XPO6 (Exportin 6) in Bos taurus

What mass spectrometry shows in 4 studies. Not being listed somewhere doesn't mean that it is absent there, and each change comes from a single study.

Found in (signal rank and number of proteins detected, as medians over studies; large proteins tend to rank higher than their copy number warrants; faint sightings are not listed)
* MDBK cells	no. 1800 of 3100 (1 study)
* MDBK cells (Bos taurus with Caprine alphaherpesvirus 1)	no. 1800 of 3100 (1 study)
* granulosa cells	no. 2700 of 4100 (1 study)

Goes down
* primary bovine myoblast lines derived from skeletal muscle and expanded in culture; conventional differentiation medium vs undifferentiated myoblasts in myoblast medium: 1.7× (n=2)

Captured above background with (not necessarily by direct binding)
* immunoprecipitates from bovine testis; anti-alpha4s pull-down vs OX8 control antibody pull-down: quantified only in anti-alpha4s (n=4)